Title: Drosophila melanogaster Gabat (S)-3-amino-2-methylpropionate transaminase

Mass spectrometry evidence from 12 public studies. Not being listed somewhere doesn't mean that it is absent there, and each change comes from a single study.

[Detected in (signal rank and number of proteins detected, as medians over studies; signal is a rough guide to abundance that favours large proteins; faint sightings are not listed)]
- head | #76 of 5100 (2 studies, 21 to 130)
- embryo | #120 of 1600 (1 study)
- whole body | #500 of 4300 (2 studies, 470 to 540)
- prepupa | #740 of 6900 (1 study)
- larva | #660 of 5100 (2 studies, 390 to 930)
- midgut | #430 of 1400 (2 studies, 180 to 680)
- flight muscle | #720 of 2200 (1 study)
- testis | #2600 of 5700 (1 study)

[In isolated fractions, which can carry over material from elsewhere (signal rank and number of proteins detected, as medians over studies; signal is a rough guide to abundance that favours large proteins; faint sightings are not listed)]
- brain, mitochondria | #32 of 2000 (1 study)

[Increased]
- fat body of third instar Drosophila melanogaster larvae; POLγ exonuclease-deficient mtDNA mutator vs tamas wild-type control: 3x (n=4)
- whole third instar Drosophila melanogaster larvae; heterozygous atg2 mutation vs mtDNA mutator alone: 1.7x (n=4)
- whole third instar Drosophila melanogaster larvae; heterozygous dilp1 mutation vs mtDNA mutator alone: 1.9x (n=4)
- whole third instar Drosophila melanogaster larvae; heterozygous tim14 mutation vs mtDNA mutator alone: 1.7x (n=4)

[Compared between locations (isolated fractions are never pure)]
- Drosophila melanogaster; jump muscle vs flight muscle: 1.5x higher (n=2)